**SAUSA300_2394, YdhG-like domain-containing protein in Staphylococcus aureus [A0A0H2XKF5]**

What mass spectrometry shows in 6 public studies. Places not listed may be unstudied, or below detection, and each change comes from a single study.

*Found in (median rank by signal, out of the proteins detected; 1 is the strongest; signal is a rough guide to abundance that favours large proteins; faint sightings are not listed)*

* cultured cells | no. 800 of 1400 (6 studies, 480 to 1100)

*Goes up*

* Staphylococcus aureus USA300 Lac (JE2) cells; 6 µM L15 (5 h) vs DMSO: 1.6× (n=4)
* cells of Staphylococcus aureus USA300 LAC grown in TSB; 6 h vs 3 h of growth: 1.7× (n=4)
* cells of Staphylococcus aureus USA300 LAC grown in TSB; 16 h vs 3 h of growth: 1.6× (n=4)
* secreted proteins from Staphylococcus aureus USA300 LAC cultures grown in TSB; 16 h vs 3 h of growth: 1.9× (n=4)